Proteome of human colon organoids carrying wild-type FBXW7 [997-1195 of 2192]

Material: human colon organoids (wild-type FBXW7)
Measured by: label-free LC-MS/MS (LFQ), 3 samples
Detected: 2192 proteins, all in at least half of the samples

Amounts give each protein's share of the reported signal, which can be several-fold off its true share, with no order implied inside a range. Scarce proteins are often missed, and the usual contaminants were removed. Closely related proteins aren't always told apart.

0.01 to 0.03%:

| symbol | protein id | protein name |
| --- | --- | --- |
| ABCE1 | P61221 | ATP-binding cassette sub-family E member 1 |
| ABHD11 | Q8NFV4 | sn-1-specific diacylglycerol lipase ABHD11 |
| ACY1 | Q03154 | Aminoacylase-1 |
| ADAM10 | O14672 | Disintegrin and metalloproteinase domain-containing protein 10 |
| ADAR | P55265 | Double-stranded RNA-specific adenosine deaminase |
| ADK | P55263 | Adenosine kinase |
| AK3 | Q9UIJ7 | GTP:AMP phosphotransferase AK3, mitochondrial |
| ALDH18A1 | P54886 | Delta-1-pyrroline-5-carboxylate synthase |
| ALDH1B1 | P30837 | Aldehyde dehydrogenase X, mitochondrial |
| AOC1 | P19801 | Diamine oxidase [copper-containing] |
| AP1G1 | O43747 | AP-1 complex subunit gamma-1 |
| AP2M1 | Q96CW1 | AP-2 complex subunit mu |
| ATP5IF1 | Q9UII2 | ATPase inhibitor, mitochondrial |
| BID | P55957 | BH3-interacting domain death agonist |
| BPNT1 | O95861 | 3'(2'),5'-bisphosphate nucleotidase 1 |
| C11orf54 | Q9H0W9 | Ester hydrolase C11orf54 |
| CA13 | Q8N1Q1 | Carbonic anhydrase 13 |
| CAMK2G | Q13555 | Calcium/calmodulin-dependent protein kinase type II subunit gamma |
| CBX1 | P83916 | Chromobox protein homolog 1 |
| CCDC6 | Q16204 | Coiled-coil domain-containing protein 6 |
| CIAPIN1 | Q6FI81 | Anamorsin |
| CIRBP | Q14011 | Cold-inducible RNA-binding protein |
| CLIC4 | Q9Y696 | Chloride intracellular channel protein 4 |
| CMBL | Q96DG6 | Carboxymethylenebutenolidase homolog |
| CNPY2 | Q9Y2B0 | Protein canopy homolog 2 |
| COPG1 | Q9Y678 | Coatomer subunit gamma-1 |
| COPS4 | Q9BT78 | COP9 signalosome complex subunit 4 |
| COPS6 | Q7L5N1 | COP9 signalosome complex subunit 6 |
| CORO7 | P57737 | Coronin-7 |
| CPNE3 | O75131 | Copine-3 |
| CSDE1 | O75534 | Cold shock domain-containing protein E1 |
| CSNK1A1 | P48729 | Casein kinase I isoform alpha |
| CYB5R3 | P00387 | NADH-cytochrome b5 reductase 3 |
| CYRIB | Q9NUQ9 | CYFIP-related Rac1 interactor B |
| DCXR | Q7Z4W1 | L-xylulose reductase |
| DDOST | P39656 | Dolichyl-diphosphooligosaccharide--protein glycosyltransferase 48 kDa subunit |
| DDT/DDTL | P30046 | D-dopachrome decarboxylase |
| DECR1 | Q16698 | 2,4-dienoyl-CoA reductase [(3E)-enoyl-CoA-producing], mitochondrial |
| DHRS2 | Q13268 | Dehydrogenase/reductase SDR family member 2, mitochondrial |
| DLD | P09622 | Dihydrolipoyl dehydrogenase, mitochondrial |
| DNPH1 | O43598 | 5-hydroxymethyl-dUMP N-hydrolase |
| ECHDC1 | Q9NTX5 | Ethylmalonyl-CoA decarboxylase |
| EFTUD2 | Q15029 | 116 kDa U5 small nuclear ribonucleoprotein component |
| EHD1 | Q9H4M9 | EH domain-containing protein 1 |
| EIF3A | Q14152 | Eukaryotic translation initiation factor 3 subunit A |
| EIF3E | P60228 | Eukaryotic translation initiation factor 3 subunit E |
| EIF3F | O00303 | Eukaryotic translation initiation factor 3 subunit F |
| EIF3G | O75821 | Eukaryotic translation initiation factor 3 subunit G |
| EIF3J | O75822 | Eukaryotic translation initiation factor 3 subunit J |
| EIF3K | Q9UBQ5 | Eukaryotic translation initiation factor 3 subunit K |
| EIF3L | Q9Y262 | Eukaryotic translation initiation factor 3 subunit L |
| EIF5 | P55010 | Eukaryotic translation initiation factor 5 |
| ENOPH1 | Q9UHY7 | Enolase-phosphatase E1 |
| EPS8L3 | Q8TE67 | Epidermal growth factor receptor kinase substrate 8-like protein 3 |
| ERLIN2 | O94905 | Erlin-2 |
| ETF1 | P62495 | Eukaryotic peptide chain release factor subunit 1 |
| FDXR | P22570 | NADPH:adrenodoxin oxidoreductase, mitochondrial |
| FKBP9 | O95302 | Peptidyl-prolyl cis-trans isomerase FKBP9 |
| FLII | Q13045 | Protein flightless-1 homolog |
| FUBP3 | Q96I24 | Far upstream element-binding protein 3 |
| FUCA1 | P04066 | Tissue alpha-L-fucosidase |
| FXR1 | P51114 | RNA-binding protein FXR1 |
| G3BP2 | Q9UN86 | Ras GTPase-activating protein-binding protein 2 |
| GCLC | P48506 | Glutamate--cysteine ligase catalytic subunit |
| GMPS | P49915 | GMP synthase [glutamine-hydrolyzing] |
| GNS | P15586 | N-acetylglucosamine-6-sulfatase |
| GORASP2 | Q9H8Y8 | Golgi reassembly-stacking protein 2 |
| GPA33 | Q99795 | Cell surface A33 antigen |
| GPX1 | P07203 | Glutathione peroxidase 1 |
| GPX4 | P36969 | Phospholipid hydroperoxide glutathione peroxidase GPX4 |
| GSDME | O60443 | Gasdermin-E |
| GUK1 | Q16774 | Guanylate kinase |
| H2AC21 | Q8IUE6 | Histone H2A type 2-B |
| H3-7/H3C1/H3-3A/… | Q5TEC6 | Histone H3-7 |
| HEBP2 | Q9Y5Z4 | Heme-binding protein 2 |
| HMGCL | P35914 | Hydroxymethylglutaryl-CoA lyase, mitochondrial |
| HNRNPUL1 | Q9BUJ2 | Heterogeneous nuclear ribonucleoprotein U-like protein 1 |
| HSD17B10 | Q99714 | 3-hydroxyacyl-CoA dehydrogenase type-2 |
| HSD17B11 | Q8NBQ5 | Estradiol 17-beta-dehydrogenase 11 |
| HSD17B12 | Q53GQ0 | Very-long-chain 3-oxoacyl-CoA reductase |
| HUWE1 | Q7Z6Z7 | E3 ubiquitin-protein ligase HUWE1 |
| IARS1 | P41252 | Isoleucine--tRNA ligase, cytoplasmic |
| IGF2BP3 | O00425 | Insulin-like growth factor 2 mRNA-binding protein 3 |
| IMMT | C9J406 | MICOS complex subunit MIC60 |
| INF2 | Q27J81 | Inverted formin-2 |
| ISOC1 | Q96CN7 | Isochorismatase domain-containing protein 1 |
| LANCL1 | O43813 | Glutathione S-transferase LANCL1 |
| LAP3 | P28838 | Cytosol aminopeptidase |
| LARS1 | Q9P2J5 | Leucine--tRNA ligase, cytoplasmic |
| LHPP | Q9H008 | Phospholysine phosphohistidine inorganic pyrophosphate phosphatase |
| LLGL2 | Q6P1M3 | LLGL scribble cell polarity complex component 2 |
| LRBA | P50851 | Lipopolysaccharide-responsive and beige-like anchor protein |
| LRPPRC | P42704 | Leucine-rich PPR motif-containing protein, mitochondrial |
| LRRC59 | Q96AG4 | Leucine-rich repeat-containing protein 59 |
| LSM6 | P62312 | U6 snRNA-associated Sm-like protein LSm6 |
| M6PR | P20645 | Cation-dependent mannose-6-phosphate receptor |
| MAPK1 | P28482 | Mitogen-activated protein kinase 1 |
| MBNL1 | Q9NR56 | Muscleblind-like protein 1 |
| MCFD2 | Q8NI22 | Multiple coagulation factor deficiency protein 2 |
| MCM3 | P25205 | DNA replication licensing factor MCM3 |
| MCM7 | P33993 | DNA replication licensing factor MCM7 |
| ME1 | P48163 | NADP-dependent malic enzyme |
| METAP1 | P53582 | Methionine aminopeptidase 1 |
| MSI2 | Q96DH6 | RNA-binding protein Musashi homolog 2 |
| MTX2 | O75431 | Metaxin-2 |
| MYDGF | Q969H8 | Myeloid-derived growth factor |
| MYO1C | O00159 | Unconventional myosin-Ic |
| MYO6 | Q9UM54 | Unconventional myosin-VI |
| NAPA | P54920 | Alpha-soluble NSF attachment protein |
| NAXE | Q8NCW5 | NAD(P)H-hydrate epimerase |
| NDUFS1 | P28331 | NADH-ubiquinone oxidoreductase 75 kDa subunit, mitochondrial |
| NMT1 | P30419 | Glycylpeptide N-tetradecanoyltransferase 1 |
| NPM3 | O75607 | Nucleoplasmin-3 |
| NSUN2 | Q08J23 | RNA cytosine C(5)-methyltransferase NSUN2 |
| NUCKS1 | Q9H1E3 | Nuclear ubiquitous casein and cyclin-dependent kinase substrate 1 |
| NUP155 | O75694 | Nuclear pore complex protein Nup155 |
| NUP54 | Q7Z3B4 | Nucleoporin p54 |
| NUP62 | P37198 | Nuclear pore glycoprotein p62 |
| NUP93 | Q8N1F7 | Nuclear pore complex protein Nup93 |
| OGDH | Q02218 | 2-oxoglutarate dehydrogenase complex component E1 |
| OPA1 | O60313 | Dynamin-like GTPase OPA1, mitochondrial |
| PAFAH1B3 | Q15102 | Platelet-activating factor acetylhydrolase IB subunit alpha1 |
| PARP4 | Q9UKK3 | Protein mono-ADP-ribosyltransferase PARP4 |
| PCYT2 | Q99447 | Ethanolamine-phosphate cytidylyltransferase |
| PFDN2 | Q9UHV9 | Prefoldin subunit 2 |
| PGM1 | P36871 | Phosphoglucomutase-1 |
| PGM3 | O95394 | Phosphoacetylglucosamine mutase |
| PITPNB | P48739 | Phosphatidylinositol transfer protein beta isoform |
| PNN | Q9H307 | Pinin |
| PNP | P00491 | Purine nucleoside phosphorylase |
| PRKAR2A | P13861 | cAMP-dependent protein kinase type II-alpha regulatory subunit |
| PRMT1 | Q99873 | Protein arginine N-methyltransferase 1 |
| PRPF8 | Q6P2Q9 | Pre-mRNA-processing-splicing factor 8 |
| PSCA | O43653 | Prostate stem cell antigen |
| PSMB10 | P40306 | Proteasome subunit beta type-10 |
| PSMB2 | P49721 | Proteasome subunit beta type-2 |
| PSMD12 | O00232 | 26S proteasome non-ATPase regulatory subunit 12 |
| PSMD8 | P48556 | 26S proteasome non-ATPase regulatory subunit 8 |
| PTBP3 | O95758 | Polypyrimidine tract-binding protein 3 |
| PTPN6 | P29350 | Tyrosine-protein phosphatase non-receptor type 6 |
| PTPRK | Q15262 | Receptor-type tyrosine-protein phosphatase kappa |
| PURB | Q96QR8 | Transcriptional regulator protein Pur-beta |
| PYCR3 | Q53H96 | Pyrroline-5-carboxylate reductase 3 |
| RAB14 | P61106 | Ras-related protein Rab-14 |
| RAB25 | P57735 | Ras-related protein Rab-25 |
| RAC1/RAC2/RAC3 | P63000 | Ras-related C3 botulinum toxin substrate 1 |
| RAD23A | P54725 | UV excision repair protein RAD23 homolog A |
| RALA | P11233 | Ras-related protein Ral-A |
| RBM39 | Q14498 | RNA-binding protein 39 |
| RIDA | P52758 | 2-iminobutanoate/2-iminopropanoate deaminase |
| RNMT | O43148 | mRNA cap guanine-N(7) methyltransferase |
| RPL35 | P42766 | Large ribosomal subunit protein uL29 |
| RPL35A | P18077 | Large ribosomal subunit protein eL33 |
| RPL36 | Q9Y3U8 | Large ribosomal subunit protein eL36 |
| RPL36AL/RPL36A | Q969Q0 | Ribosomal protein eL42-like |
| RPL37A | P61513 | Large ribosomal subunit protein eL43 |
| RPL8 | P62917 | Large ribosomal subunit protein uL2 |
| RPS9 | P46781 | Small ribosomal subunit protein uS4 |
| SBDS | Q9Y3A5 | Ribosome maturation protein SBDS |
| SCARB2 | Q14108 | Lysosome membrane protein 2 |
| SEC24C | P53992 | Protein transport protein Sec24C |
| SELENBP1 | Q13228 | Methanethiol oxidase |
| SEPTIN10 | Q9P0V9 | Septin-10 |
| SF3B4 | Q15427 | Splicing factor 3B subunit 4 |
| SGTA | O43765 | Small glutamine-rich tetratricopeptide repeat-containing protein alpha |
| SH3GLB2 | Q9NR46 | Endophilin-B2 |
| SMAP | O00193 | Small acidic protein |
| SMARCC2 | Q8TAQ2 | SWI/SNF complex subunit SMARCC2 |
| SMC1A | Q14683 | Structural maintenance of chromosomes protein 1A |
| SNCG | O76070 | Gamma-synuclein |
| SNRNP200 | O75643 | U5 small nuclear ribonucleoprotein 200 kDa helicase |
| SNRNP40 | Q96DI7 | U5 small nuclear ribonucleoprotein 40 kDa protein |
| SNRNP70 | P08621 | U1 small nuclear ribonucleoprotein 70 kDa |
| SNRPA1 | P09661 | U2 small nuclear ribonucleoprotein A' |
| SRSF10 | O75494 | Serine/arginine-rich splicing factor 10 |
| SRSF5 | Q13243 | Serine/arginine-rich splicing factor 5 |
| STAMBP | O95630 | STAM-binding protein |
| STOML2 | Q9UJZ1 | Stomatin-like protein 2, mitochondrial |
| SYNE2 | Q8WXH0 | Nesprin-2 |
| TAGLN | Q01995 | Transgelin |
| TBL1XR1 | Q9BZK7 | F-box-like/WD repeat-containing protein TBL1XR1 |
| TCOF1 | Q13428 | Treacle protein |
| TIMM9 | Q9Y5J7 | Mitochondrial import inner membrane translocase subunit Tim9 |
| TNKS1BP1 | Q9C0C2 | 182 kDa tankyrase-1-binding protein |
| TPP2 | P29144 | Tripeptidyl-peptidase 2 |
| TPR | P12270 | Nucleoprotein TPR |
| TSTD1 | Q8NFU3 | Thiosulfate:glutathione sulfurtransferase |
| UBA2 | Q9UBT2 | SUMO-activating enzyme subunit 2 |
| UBE2M | P61081 | NEDD8-conjugating enzyme Ubc12 |
| UBQLN1 | Q9UMX0 | Ubiquilin-1 |
| UMPS | P11172 | Uridine 5'-monophosphate synthase |
| UQCRB | P14927 | Cytochrome b-c1 complex subunit 7 |
| USO1 | O60763 | General vesicular transport factor p115 |
| VASP | P50552 | Vasodilator-stimulated phosphoprotein |
| VDAC3 | Q9Y277 | Non-selective voltage-gated ion channel VDAC3 |
| VPS26A | O75436 | Vacuolar protein sorting-associated protein 26A |
| VPS4B | O75351 | Vacuolar protein sorting-associated protein 4B |
| WDR77 | Q9BQA1 | Methylosome protein WDR77 |
| ZNF185 | O15231 | Zinc finger protein 185 |